# Mus musculus Cldn19 Claudin-19

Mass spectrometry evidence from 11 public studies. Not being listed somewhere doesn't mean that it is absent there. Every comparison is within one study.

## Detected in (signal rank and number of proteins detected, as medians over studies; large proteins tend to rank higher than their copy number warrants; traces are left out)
- sciatic nerve [no. 580 of 6400 (5 studies, 310 to 2100)]
- dorsal root ganglion [no. 1100 of 7900 (3 studies, 1100 to 3400)]
- kidney tubules [no. 1300 of 6600 (1 study)]
- subcutaneous adipose tissue [no. 5700 of 8700 (1 study)]

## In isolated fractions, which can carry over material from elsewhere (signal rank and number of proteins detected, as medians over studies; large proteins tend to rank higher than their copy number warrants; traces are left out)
- sciatic nerve, myelin [no. 89 of 1000 (1 study)]

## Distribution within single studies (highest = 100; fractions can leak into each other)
- kidney 100, brain 13, liver 9
- sciatic nerve 100, dorsal root ganglion 45

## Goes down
- sciatic nerve of 4-week-old male mice; spared nerve injury vs sham surgery, 14 days after: 1.8x (n=6)

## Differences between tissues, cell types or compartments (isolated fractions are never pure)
- Mus musculus; dorsal spinal cord vs dorsal root ganglia: quantified only in DRG (n=6)
- Mus musculus; kidney vs brain: 7.5x higher (n=2)